**tig (Trigger factor) in Pseudomonas putida [Q88KJ1]**

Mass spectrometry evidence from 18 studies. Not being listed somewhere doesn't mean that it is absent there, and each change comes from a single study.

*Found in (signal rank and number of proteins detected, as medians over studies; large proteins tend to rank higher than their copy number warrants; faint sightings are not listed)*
cultured cells: no. 40 of 2000 (17 studies, middle half 31 to 52)

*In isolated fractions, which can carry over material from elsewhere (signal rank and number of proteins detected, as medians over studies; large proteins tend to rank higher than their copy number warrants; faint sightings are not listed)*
cultured cells, membranes: no. 82 of 2400 (1 study)
cultured cells, culture medium: no. 50 of 470 (1 study)

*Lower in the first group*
Pseudomonas putida KT2440 CRISPRi strains engineered for isoprenol production; CRISPRi PP_0813+PP_0814+PP_0815 vs control strain: 1.6-fold (n=3)

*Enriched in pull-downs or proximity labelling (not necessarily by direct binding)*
Pseudomonas putida KT2440 cells labeled in situ and enriched on streptavidin; PQQ2 probe vs native PQQ: 4-fold (n=4)
Pseudomonas putida KT2440 cells labeled in situ and enriched on streptavidin; PQQ4 probe vs native PQQ: 2.2-fold (n=4)
Pseudomonas putida KT2440 cells labeled in situ and enriched on streptavidin; PQQ6 probe vs native PQQ: 3.1-fold (n=4)
Pseudomonas putida KT2440 cells labeled in situ and enriched on streptavidin; PQQ8 probe vs native PQQ: 2.3-fold (n=4)